Mmp8 – Neutrophil collagenase, Rattus norvegicus

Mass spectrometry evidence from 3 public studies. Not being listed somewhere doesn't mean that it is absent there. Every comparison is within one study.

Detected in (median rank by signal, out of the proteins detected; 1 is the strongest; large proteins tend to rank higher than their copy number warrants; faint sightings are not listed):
* urine: #490 of 1900 (1 study)

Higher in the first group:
* 3 h after oleic acid vs before treatment, in lung tissue of rats: 7.6-fold (n=3)
* 6 h after oleic acid vs before treatment, in lung tissue of rats: 6.5-fold (n=3)

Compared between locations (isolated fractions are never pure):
* defect callus with scaffold vs contralateral bone, non-diabetic rats, 21 days, in femoral bone tissue of rats: 1.8-fold lower (n=4)
* defect callus with scaffold vs contralateral bone, diabetic rats, 21 days, in femoral bone tissue of rats: 1.8-fold lower (n=4)